**BTLA (B- and T-lymphocyte attenuator), Homo sapiens**

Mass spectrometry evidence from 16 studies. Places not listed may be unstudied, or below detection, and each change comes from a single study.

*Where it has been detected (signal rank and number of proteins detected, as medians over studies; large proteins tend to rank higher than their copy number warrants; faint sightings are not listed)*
- urine  rank 650 of 2000 (3 studies, 580 to 980)
- chronic lymphocytic leukemia cells  rank 2000 of 3800 (3 studies, 2000 to 2300)
- bone marrow plasma cells  rank 1900 of 2800 (1 study)
- CD4+ T cells  rank 3600 of 7700 (2 studies, 3100 to 4100)
- SD-1 cells  rank 3600 of 5700 (1 study)

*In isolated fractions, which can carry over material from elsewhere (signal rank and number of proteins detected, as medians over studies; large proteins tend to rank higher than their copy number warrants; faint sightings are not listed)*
- EBV B lymphoblastoid cells, cell surface  rank 340 of 2700 (1 study)
- plasma cells, cell surface  rank 530 of 3500 (1 study)

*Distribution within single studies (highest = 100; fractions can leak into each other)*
- EBV B lymphoblastoid cells cell surface 100

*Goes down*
- primary B cells isolated from human peripheral blood and cultured; EBV infection (2 days) vs uninfected: 2-fold (n=3)
- primary B cells isolated from human peripheral blood and cultured; EBV infection (4 days) vs uninfected: 1.7-fold (n=3)
- primary B cells isolated from human peripheral blood and cultured; EBV infection (7 days) vs uninfected: 1.5-fold (n=3)
- primary B cells isolated from human peripheral blood and cultured; EBV infection (14 days) vs uninfected: 1.7-fold (n=3)
- primary chronic lymphocytic leukemia B cells from peripheral blood of patients, cultured ex vivo; 96 h after BCR stimulation vs before stimulation: 2.1-fold (n=6)

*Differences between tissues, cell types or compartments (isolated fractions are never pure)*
- Homo sapiens CD4+ T cells; membrane/organelle fraction vs cytosol, resting cells: 3.8-fold higher (n=3)
- Homo sapiens cell surface; RS4;11 B-ALL cells vs EBV B lymphoblastoid cells: quantified only in EBV B cells (n=3)

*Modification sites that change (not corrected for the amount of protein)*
- S138 phosphorylation (Q7Z6A9): human NCI-H358 lung cancer cells; MRTX1257 (72 h) vs DMSO: 1.6-fold higher (n=4)
- S138 phosphorylation (Q7Z6A9): human SW837 colorectal cancer cells; MRTX1257 (24 h) vs DMSO: 1.5-fold lower (n=4)
- Y282 phosphotyrosine (Q7Z6A9): human TMD8 lymphoma cells expressing BTK; BTK L528W vs wild-type BTK, both DMSO-treated: 5.8-fold higher (n=2)
- Y282 phosphotyrosine (Q7Z6A9): human TMD8 lymphoma cells expressing BTK; pirtobrutinib vs DMSO in wild-type BTK cells: 2.8-fold higher (n=2)
- Y282 phosphotyrosine (Q7Z6A9): human TMD8 lymphoma cells expressing BTK; pirtobrutinib vs DMSO in BTK L528W cells: 1.8-fold higher (n=3)